**CL 18:1_18:2_18:2_20:5**

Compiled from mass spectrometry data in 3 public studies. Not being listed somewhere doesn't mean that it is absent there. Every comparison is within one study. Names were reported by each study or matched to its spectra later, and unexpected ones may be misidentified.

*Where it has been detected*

* skeletal muscle (Mus musculus) [1 study]
* liver (Mus musculus) [1 study]
* bone marrow-derived macrophages (Mus musculus) [1 study]

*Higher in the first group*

* bone marrow-derived macrophages from mice | LPS plus IFNγ vs untreated | 3.9× (n=4)